## ATP-dependent Clp protease adapter protein ClpS (clpS), Zymomonas mobilis [Q5NLR1]

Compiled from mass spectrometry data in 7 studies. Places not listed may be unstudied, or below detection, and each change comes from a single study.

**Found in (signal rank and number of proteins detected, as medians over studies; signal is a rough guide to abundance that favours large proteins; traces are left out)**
* cultured cells; #860 of 1500 (7 studies, 710 to 970)

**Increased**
* 25% hydrolysate vs minimal medium — Zymomonas mobilis ZM4 cultures grown anaerobically — 1.5-fold (n=3)
* 50% hydrolysate vs minimal medium — Zymomonas mobilis ZM4 cultures grown anaerobically — 1.9-fold (n=3)
* 100% hydrolysate vs minimal medium — Zymomonas mobilis ZM4 cultures grown anaerobically — 1.7-fold (n=3)

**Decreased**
* cellobiose-adapted growth vs glucose growth — cell pellets of Zymomonas mobilis ZM4 expressing Caulobacter crescentus glycosyl hydrolase GH3 — 2-fold (n=3)
* aerobic vs anaerobic growth, rich medium, growth phase — Zymomonas mobilis ZM4 cells grown in rich medium with glucose — 1.8-fold (n=3)
* aerobic vs anaerobic growth, rich medium, stationary phase — Zymomonas mobilis ZM4 cells grown in rich medium with glucose — 2.3-fold (n=3)
* 6 h vs first sample during ammonium-limited shift to N2 fixation — anaerobic minimal-medium cultures of Zymomonas mobilis ZM4 grown on glucose — 2.6-fold (n=3)
* 0.15 M isobutanol vs untreated minimal medium — Zymomonas mobilis ZM4 cultures grown anaerobically — 1.9-fold (n=4)